SAUSA300_0081 TIGR04141 family sporadically distributed protein, Staphylococcus aureus [A0A0H2XHK4]

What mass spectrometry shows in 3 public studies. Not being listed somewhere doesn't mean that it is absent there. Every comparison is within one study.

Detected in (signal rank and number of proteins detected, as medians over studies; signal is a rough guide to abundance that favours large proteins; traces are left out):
  cultured cells [#1200 of 1700 (2 studies, 1000 to 1300)]

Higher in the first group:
  Staphylococcus aureus JE2 (MRSA) cultures grown on agar; growth on bovine serum vs growth on BHI: 3.1× (n=5)
  Staphylococcus aureus JE2 (MRSA) cultures grown on agar; growth in milk vs growth on BHI: 5.4× (n=5)
  Staphylococcus aureus JE2 (MRSA) cultures grown on agar; growth in milk vs growth on bovine serum: 1.9× (n=5)